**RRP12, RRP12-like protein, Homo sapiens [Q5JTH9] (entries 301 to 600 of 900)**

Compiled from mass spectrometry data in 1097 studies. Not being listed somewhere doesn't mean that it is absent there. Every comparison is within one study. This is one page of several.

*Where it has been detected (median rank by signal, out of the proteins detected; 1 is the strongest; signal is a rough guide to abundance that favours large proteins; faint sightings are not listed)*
  OKF6/TERT1 cells — no. 1100 of 4100 (1 study)
  kidney tubules — no. 1300 of 5000 (1 study)
  bone marrow mesenchymal stem cells — no. 1300 of 5500 (2 studies, 730 to 1900)
  CuFi-5 cells — no. 1100 of 3700 (1 study)
  HSMM-C3 cells — no. 1200 of 4100 (1 study)
  RCC4 cells — no. 1400 of 6300 (1 study)
  mesenchymal stem cells — no. 1400 of 6300 (3 studies, 1100 to 1900)
  AML blasts — no. 1400 of 5800 (2 studies, 1300 to 1500)
  LS174T cells — no. 1300 of 4700 (2 studies, 1100 to 1400)
  IGROV1 cells — no. 1300 of 5200 (1 study)
  neural progenitor cells — no. 1600 of 7300 (3 studies, 1400 to 3200)
  SET-2 cells — no. 1400 of 5900 (1 study)
  pericytes (Homo sapiens with Severe acute respiratory syndrome coronavirus 2) — no. 1500 of 6500 (1 study)
  valve interstitial cells — no. 1600 of 7600 (1 study)
  MV4-11 cells — no. 1500 of 6700 (5 studies, 830 to 2900)
  SK-N-SH cells (Homo sapiens with West Nile virus) — no. 1000 of 3200 (1 study)
  SEM cells — no. 1700 of 8100 (1 study)
  COR-L24 cells — no. 1700 of 8500 (1 study)
  BxPC-3 cells — no. 1100 of 3300 (3 studies, 1100 to 1600)
  SK-N-SH cells (Homo sapiens with Japanese encephalitis virus) — no. 1100 of 3200 (1 study)
  C3A cells — no. 1100 of 3400 (1 study)
  pleura — no. 1400 of 5500 (1 study)
  HEL cells — no. 1400 of 5500 (1 study)
  T-ALL cells — no. 1300 of 4800 (2 studies, 1200 to 1400)
  KM12C cells — no. 1600 of 6800 (1 study)
  iPSC-derived cardioids — no. 1300 of 4600 (1 study)
  colon organoids — no. 1400 of 5400 (2 studies, 960 to 1800)
  HEK293T cells (Homo sapiens with Human immunodeficiency virus 1) — no. 540 of 800 (1 study)
  Merkel cell carcinoma xenograft tumor (Homo sapiens with Mus musculus) — no. 2000 of 11000 (1 study)
  JSQ-3 cells — no. 1100 of 3300 (1 study)
  A2780 cells — no. 1600 of 7300 (3 studies, 1100 to 1900)
  induced neurons — no. 1600 of 6700 (4 studies, 1200 to 2200)
  hTERT RPE-1 cells — no. 1600 of 7100 (3 studies, 370 to 2100)
  A549-ACE2 cells (Homo sapiens with Severe acute respiratory syndrome-related coronavirus) — no. 1500 of 5700 (1 study)
  NCI-H660 cells — no. 1900 of 9500 (1 study)
  epithelial cells — no. 1000 of 2900 (1 study)
  NCI-H292 cells — no. 880 of 2000 (1 study)
  colorectal cancer organoids — no. 1500 of 6200 (3 studies, 1200 to 2000)
  Caki-1 cells — no. 940 of 2300 (2 studies, 770 to 1100)
  osteoblasts — no. 1700 of 7100 (1 study)
  NCI-H23 cells — no. 1500 of 5400 (2 studies, 770 to 2100)
  umbilical vein endothelial cells — no. 1500 of 5600 (4 studies, 980 to 2300)
  MOLM-13 cells — no. 1400 of 4800 (4 studies, 900 to 1500)
  cardiac organoids — no. 1400 of 5000 (2 studies, 740 to 2100)
  WPMY-1 cells — no. 1100 of 3100 (1 study)
  WM239A cells — no. 1700 of 7200 (1 study)
  HEK293T cells (Homo sapiens with Severe acute respiratory syndrome coronavirus 2) — no. 1500 of 5200 (1 study)
  OECM-1 cells — no. 1600 of 6700 (1 study)
  MM.1S cells — no. 1500 of 5600 (8 studies, middle half 1100 to 1600)
  HPAC cells — no. 1300 of 4300 (2 studies, 1100 to 1500)
  iPSC-derived endothelial cells — no. 1700 of 6700 (1 study)
  SCC13 cells — no. 1300 of 4400 (1 study)
  LN-18 cells — no. 970 of 2300 (1 study)
  MRC-5 cells — no. 1400 of 4700 (2 studies, 1300 to 1500)
  SQ20B cells — no. 1200 of 3200 (1 study)
  UPMD2 cells — no. 1200 of 3200 (1 study)
  CD34+ bone marrow cells — no. 1300 of 4100 (1 study)
  QBI-293 cells — no. 1700 of 7000 (1 study)
  nasal mucosa — no. 1300 of 4000 (1 study)
  RT-112 cells — no. 1100 of 2600 (1 study)
  tumor — no. 1600 of 6200 (1 study)
  Ewing sarcoma cells — no. 1800 of 7300 (1 study)
  cholangiocytes — no. 1800 of 7500 (1 study)
  SUIT-2.028 cells — no. 880 of 1700 (1 study)
  SK-HEP-1 cells — no. 1300 of 3600 (1 study)
  THP-1 cells — no. 1500 of 4800 (17 studies, middle half 1000 to 1600)
  SaOS-2 cells — no. 1600 of 5400 (2 studies, 1500 to 1600)
  BE(2)-C cells — no. 1600 of 5400 (2 studies, 1300 to 1800)
  iPSC-derived astrocytes — no. 1800 of 6800 (4 studies, 900 to 3100)
  ARPE-19 cells — no. 1700 of 6600 (2 studies, 1100 to 2300)
  gingival epithelial cells — no. 720 of 1100 (1 study)
  H226 cells — no. 1200 of 3100 (1 study)
  IMR-90 cells — no. 1900 of 7500 (1 study)
  SCC61 cells — no. 1200 of 3300 (1 study)
  H1299 cells — no. 1800 of 7300 (3 studies, 1200 to 4100)
  SUIT-2 cells — no. 1000 of 2300 (2 studies, 1000 to 1100)
  92-1 cells — no. 1200 of 2900 (1 study)
  epidermis — no. 1100 of 2600 (1 study)
  astrocytes (Homo sapiens with Human immunodeficiency virus 1 with Severe acute respiratory syndrome coronavirus 2) — no. 1700 of 5600 (1 study)
  OMM2.5 cells — no. 1300 of 3400 (1 study)
  ReN-derived astrocytes — no. 1100 of 2300 (1 study)
  metastatic pancreatic ductal adenocarcinoma tumor — no. 1900 of 7000 (1 study)
  SeAx cells — no. 1300 of 3500 (1 study)
  PNT1A cells — no. 1600 of 5300 (1 study)
  HPAF-II cells — no. 1400 of 3800 (2 studies, 1100 to 1700)
  brain microvascular endothelial cells — no. 1600 of 4900 (5 studies, 810 to 2100)
  UPMM2 cells — no. 1200 of 3000 (1 study)
  AsPC-1 cells — no. 1400 of 4000 (3 studies, 1100 to 1600)
  NUGC cells — no. 1100 of 2200 (1 study)
  OVCAR-8 cells — no. 1800 of 6300 (2 studies, 860 to 2800)
  prostate cancer organoids — no. 1900 of 7100 (1 study)
  OCI cells — no. 1200 of 2900 (1 study)
  placenta barrier model — no. 1900 of 7000 (1 study)
  bone marrow plasma cells — no. 1600 of 4900 (2 studies, 950 to 2300)
  LPS141 cells — no. 1900 of 6600 (1 study)
  low-grade serous ovarian carcinoma cell lines — no. 1700 of 5500 (1 study)
  kidney endothelial cells — no. 2100 of 8500 (1 study)
  brain endothelial cells — no. 2100 of 8500 (1 study)
  SK-BR-3 cells — no. 1700 of 5600 (3 studies, 290 to 2100)
  ovarian tumor — no. 2000 of 7300 (3 studies, 1600 to 3100)
  activated CD4+ T cells — no. 1400 of 3400 (1 study)
  skin tumor — no. 1900 of 6500 (1 study)
  HEK293A cells — no. 1500 of 4400 (1 study)
  AML cells — no. 1800 of 6000 (3 studies, 1300 to 2000)
  EGI-1 cells — no. 1800 of 5800 (1 study)
  neural stem cells — no. 2100 of 8400 (2 studies)
  H1944 cells — no. 1200 of 2700 (1 study)
  astrocytes (Homo sapiens with Severe acute respiratory syndrome coronavirus 2) — no. 1700 of 5600 (1 study)
  A1847 cells — no. 1500 of 4400 (1 study)
  peripheral blood leukocytes — no. 1500 of 4100 (1 study)
  colon cancer cells — no. 1800 of 6100 (1 study)
  EBC-1 cells — no. 2000 of 7100 (1 study)
  AC16 cells — no. 1900 of 6500 (2 studies, 1500 to 2300)
  ACHN cells — no. 1400 of 3400 (1 study)
  skeletal muscle — no. 1700 of 5100 (1 study)
  HPDE cells — no. 1200 of 2500 (1 study)
  SKOV3-IP1 cells — no. 1900 of 6300 (1 study)
  ovarian carcinoma — no. 1600 of 4400 (1 study)
  iPSC-derived astrocytes (Homo sapiens with JC polyomavirus) — no. 2100 of 7600 (1 study)
  LM3 cells — no. 1700 of 5300 (1 study)
  Tig120 fibroblasts — no. 1400 of 3500 (1 study)
  exocrine pancreas — no. 1800 of 5800 (2 studies, 1700 to 1900)
  intermediate monocytes — no. 1500 of 4100 (1 study)
  induced regulatory T cells — no. 1400 of 3500 (1 study)
  MKN cells — no. 1100 of 2200 (1 study)
  U251 cells — no. 2000 of 6600 (2 studies, 1900 to 2000)
  1411H cells — no. 1100 of 2100 (1 study)
  MNT-1 cells — no. 1800 of 5800 (2 studies, 1700 to 2000)
  Capan-2 cells — no. 1500 of 3700 (2 studies, 1400 to 1500)
  soleus muscle — no. 1800 of 5800 (1 study)
  HUVEC — no. 2000 of 6500 (5 studies, 1300 to 2200)
  iPSC-derived cardiomyocytes — no. 1900 of 6100 (6 studies, 1300 to 3200)
  organotypic epidermis — no. 2000 of 6700 (1 study)
  ECRF24 cells — no. 1400 of 3300 (1 study)
  H441 cells — no. 2100 of 7600 (3 studies, 1400 to 2600)
  triple-negative breast cancer cells — no. 1200 of 2300 (1 study)
  naive T cells — no. 1800 of 5400 (1 study)
  keratinocytes — no. 1600 of 4200 (4 studies, 1300 to 2300)
  VM-Cub-1 cells — no. 1200 of 2400 (1 study)
  intestinal epithelial cell monolayers — no. 1800 of 5500 (1 study)
  SW1710 cells — no. 1200 of 2500 (1 study)
  BJ fibroblasts — no. 1200 of 2500 (1 study)
  lung endothelial cells — no. 2300 of 8500 (1 study)
  MFM223 and MDA-MB-231 cells — no. 2100 of 6900 (1 study)
  VCaP cells — no. 2000 of 6300 (2 studies, 1200 to 2800)
  aortic endothelial cells — no. 2300 of 8600 (1 study)
  iPSC-derived cardiomyocyte differentiation culture — no. 1700 of 4400 (1 study)
  bone marrow mesenchymal stromal cells — no. 1900 of 5800 (1 study)
  cerebral organoids — no. 1900 of 5400 (5 studies, 1400 to 2500)
  Caki-2 cells — no. 1500 of 3300 (1 study)
  BT-474 cells — no. 2000 of 6100 (3 studies, 640 to 2000)
  pancreatic neuroendocrine neoplasm — no. 2100 of 7000 (1 study)
  colorectal adenoma — no. 1800 of 5200 (2 studies, 1500 to 2200)
  breast cell lines — no. 1200 of 2300 (1 study)
  granulosa cells — no. 1700 of 4600 (3 studies, 1500 to 2200)
  CD8+ CAR-T cells — no. 2000 of 6400 (1 study)
  exocrine pancreas parenchyma — no. 2000 of 5900 (1 study)
  pancreatic stellate cells — no. 1700 of 4200 (1 study)
  Hs 578T cells — no. 1900 of 5600 (2 studies, 730 to 3100)
  H1688 cells — no. 1200 of 2200 (1 study)
  HFF-1 cells — no. 1800 of 4700 (4 studies, 1400 to 2500)
  dermal lymphatic endothelial cells — no. 1800 of 4600 (1 study)
  DU145 cells — no. 2100 of 6200 (2 studies, 1600 to 2600)
  HLE-B3 cells — no. 1800 of 4600 (1 study)
  pelvis bone marrow — no. 2000 of 5500 (1 study)
  dermal fibroblasts — no. 2000 of 5800 (7 studies, 1700 to 2800)
  midbrain organoids — no. 2100 of 6300 (1 study)
  medulloblastoma tumor — no. 2400 of 8300 (1 study)
  liver endothelial cells — no. 2500 of 8400 (1 study)
  T cells — no. 1800 of 4200 (6 studies, 940 to 2600)
  CaOV3 cells — no. 1900 of 5000 (1 study)
  HFE cells — no. 1100 of 1700 (1 study)
  endothelial colony forming cells — no. 2500 of 8300 (1 study)
  786-O cells — no. 1300 of 2200 (1 study)
  AC16 cells (Homo sapiens with Severe acute respiratory syndrome coronavirus 2) — no. 1800 of 4400 (1 study)
  astrocytes — no. 1900 of 4800 (2 studies, 1600 to 2200)
  bronchial epithelial cells (Homo sapiens with Severe acute respiratory syndrome-related coronavirus) — no. 2000 of 5400 (1 study)
  LGG275 astrocytoma cells — no. 2000 of 5300 (1 study)
  low-density neutrophils — no. 1600 of 3200 (1 study)
  PL45 cells — no. 1400 of 2500 (1 study)
  KGN cells — no. 1800 of 4100 (3 studies, 1700 to 2300)
  medulloblastoma — no. 2400 of 7700 (2 studies)
  mobilized peripheral blood CD34+ cells — no. 2500 of 8300 (1 study)
  BT40 cells — no. 1900 of 4600 (1 study)
  iPSC-derived retinal pigment epithelium — no. 2400 of 7600 (1 study)
  cardiac endothelial cells — no. 2600 of 8400 (1 study)
  bronchial epithelial cells (Homo sapiens with Severe acute respiratory syndrome coronavirus 2) — no. 2100 of 5400 (1 study)
  blood outgrowth endothelial cells — no. 2600 of 8300 (1 study)
  primary hepatocytes — no. 2100 of 5400 (2 studies, 1400 to 2700)
  NCI-H1650 cells — no. 1600 of 3300 (1 study)
  PC-3 and PC-3M cells — no. 1500 of 2600 (1 study)
  synovial fibroblasts — no. 2200 of 6000 (1 study)
  VL-17A cells — no. 2200 of 6100 (1 study)
  bone marrow stromal stem cells — no. 1700 of 3700 (1 study)
  trophectoderm stem cells — no. 1600 of 3000 (1 study)
  iPSC-derived microglia — no. 2400 of 6700 (2 studies, 2100 to 2600)
  leukemic stem/progenitor cells — no. 2500 of 7800 (1 study)
  breast tumor — no. 2000 of 4600 (5 studies, 1400 to 2800)
  MKL-1 cells (Homo sapiens with Merkel cell polyomavirus) — no. 1800 of 3900 (1 study)
  H4 neuroglioma cells — no. 1700 of 3500 (1 study)
  Hs 766T cells — no. 1400 of 2400 (2 studies, 1300 to 1500)
  RPTEC/TERT1 cells — no. 1700 of 3300 (2 studies, 1600 to 1700)
  transplanted colon organoids — no. 2000 of 4700 (1 study)
  esophagus — no. 2200 of 5800 (3 studies, 1900 to 2700)
  SK-N-BE(2)-C cells — no. 2000 of 4700 (1 study)
  blastocyst — no. 2200 of 5800 (1 study)
  THP-1 cells (Homo sapiens with Mycobacterium marinum) — no. 1600 of 3100 (1 study)
  bronchial epithelial cells — no. 2000 of 4600 (2 studies, 1900 to 2100)
  pancreatic tumor — no. 2700 of 8200 (2 studies, 2300 to 3100)
  Ishikawa cells — no. 2200 of 5400 (2 studies, 1800 to 2600)
  limbal epithelial stem cells — no. 1900 of 4100 (1 study)
  LN-229 cells — no. 1600 of 2900 (1 study)
  lung — no. 2800 of 8800 (3 studies, 1400 to 3100)
  HFF-1 cells (Homo sapiens with Monkeypox virus) — no. 1700 of 3000 (1 study)
  iPSC-derived midbrain progenitor cells — no. 2500 of 6700 (1 study)
  skeletal muscle myotubes — no. 1700 of 3300 (1 study)
  HFFF-TERT fibroblasts (Homo sapiens with human cytomegalovirus) — no. 2300 of 5800 (1 study)
  retinal pigment epithelium — no. 2600 of 7100 (1 study)
  QH cells — no. 1800 of 3500 (1 study)
  kidney tubulointerstitium — no. 2500 of 6800 (1 study)
  thyroid gland — no. 2000 of 4100 (2 studies, 1600 to 2300)
  hepatocytes — no. 2200 of 5200 (2 studies)
  WaGa cells (Homo sapiens with Merkel cell polyomavirus) — no. 2000 of 4200 (1 study)
  peripheral blood mononuclear cells — no. 2400 of 6100 (4 studies, 1900 to 3800)
  testis — no. 2400 of 5700 (1 study)
  pluripotent stem cell-derived neurons — no. 2000 of 4100 (1 study)
  AMO-1 cells — no. 2000 of 3900 (2 studies, 1100 to 2800)
  stem cell-derived islets — no. 2200 of 4700 (1 study)
  H1975 cells — no. 1700 of 3000 (1 study)
  craniopharyngioma — no. 1900 of 3600 (1 study)
  breast — no. 2600 of 6600 (2 studies, 1400 to 3700)
  UMRC-2 cells — no. 1600 of 2400 (1 study)
  hematopoietic stem cells — no. 1900 of 3500 (1 study)
  pancreatic duct-like organoids — no. 2300 of 5000 (2 studies, 2000 to 2500)
  induced hepatocytes — no. 2500 of 5900 (1 study)
  myospheres — no. 1600 of 2500 (1 study)
  diffuse intrinsic pontine glioma cells — no. 1700 of 2600 (1 study)
  pancreatic islets — no. 2200 of 4700 (3 studies, 1200 to 2900)
  differentiated neural progenitor cells — no. 2500 of 5900 (1 study)
  tonsil — no. 2300 of 5000 (1 study)
  brainstem organoids — no. 1800 of 3000 (1 study)
  colorectal tumor — no. 2600 of 6100 (3 studies, 1600 to 3200)
  ventricular zone — no. 1700 of 2600 (1 study)
  iPSC-derived podocytes — no. 1900 of 3400 (1 study)
  Huh-7 Lunet cells — no. 1700 of 2700 (1 study)
  liver metastasis — no. 2800 of 7000 (1 study)
  HK-2 cells — no. 2300 of 4600 (2 studies, 2200 to 2300)
  memory T cells — no. 2500 of 5500 (1 study)
  monocyte-derived macrophages — no. 2500 of 5700 (5 studies, 1800 to 3300)
  intracellular in epithelial cells (Pseudomonas aeruginosa with Homo sapiens) — no. 2200 of 4200 (1 study)
  adipose-derived stem cells — no. 1900 of 3100 (1 study)
  pelvis — no. 2500 of 5400 (1 study)
  skin fibroblasts — no. 2300 of 4500 (6 studies, 1100 to 3500)
  IMR-32 cells — no. 1900 of 3200 (1 study)
  SGBS preadipocytes — no. 1800 of 2600 (1 study)
  cardiac microtissue — no. 2000 of 3300 (1 study)
  monocytes — no. 2200 of 3900 (1 study)
  CCRF-CEM cells — no. 2100 of 3600 (1 study)
  colon — no. 2300 of 4400 (4 studies, 1400 to 2600)
  143B cells — no. 2300 of 4500 (1 study)
  CD3+ T cells — no. 1900 of 3100 (1 study)
  myotubes — no. 2100 of 3700 (2 studies, 1400 to 2800)
  SNU-387 cells — no. 2800 of 6300 (2 studies, 2700 to 2900)
  pancreatic stroma — no. 2500 of 5300 (1 study)
  CD4+CCR6+ T cells — no. 2500 of 5000 (1 study)
  H1792 cells — no. 1900 of 2900 (1 study)
  luminal progenitor cells — no. 2700 of 5800 (1 study)
  hepatic progenitor cells — no. 2100 of 3400 (1 study)
  KURAMOCHI cells — no. 2600 of 5100 (1 study)
  PEER cells — no. 2100 of 3400 (1 study)
  skin — no. 2600 of 5000 (2 studies, 1900 to 3200)
  SK-MEL-239 cells — no. 2500 of 4700 (1 study)
  skull bone marrow — no. 2400 of 4300 (1 study)
  regulatory T cells — no. 2000 of 3100 (1 study)
  spleen — no. 2100 of 3200 (1 study)
  articular chondrocytes — no. 3100 of 7200 (1 study)
  conventional CD4+ T cells — no. 2000 of 3000 (1 study)
  jejunal enteroids — no. 3000 of 6700 (1 study)
  DKFZ-BT66 cells — no. 2800 of 5700 (1 study)
  PeTa cells — no. 2300 of 3700 (1 study)
  coronary artery endothelial cells — no. 2600 of 4800 (1 study)
  olfactory neuroepithelial cells — no. 2000 of 2900 (1 study)
  cortical organoids — no. 2800 of 5500 (2 studies, 1800 to 3700)
  kidney organoids — no. 2400 of 4200 (1 study)
  kidney — no. 3000 of 6400 (1 study)
  stem cell-derived cardiomyocyte aggregates — no. 2400 of 4000 (1 study)
  CD4+ CAR-T cells — no. 2700 of 5100 (1 study)
  SK-OV-3 cells — no. 2600 of 4900 (2 studies, 2600 to 2700)
  colon mucosa — no. 2700 of 4900 (1 study)
  pancreatic tumor epithelium — no. 2200 of 3200 (1 study)
  MUTZ-3 cells — no. 2500 of 4200 (1 study)
  pancreas — no. 3000 of 6200 (3 studies, 1200 to 3200)
  SUP-T1 cells — no. 2200 of 3100 (1 study)
  choroid plexus organoids — no. 3100 of 6300 (1 study)
  P12-ICHIKAWA cells — no. 2300 of 3300 (1 study)
  liver spheroids — no. 3000 of 5900 (1 study)
  RERF-LC-KJ cells — no. 2200 of 3300 (1 study)
  MOLT-16 cells — no. 2300 of 3400 (1 study)
  myoblasts (Homo sapiens with Zika virus) — no. 2300 of 3300 (1 study)
  skull — no. 2900 of 5100 (1 study)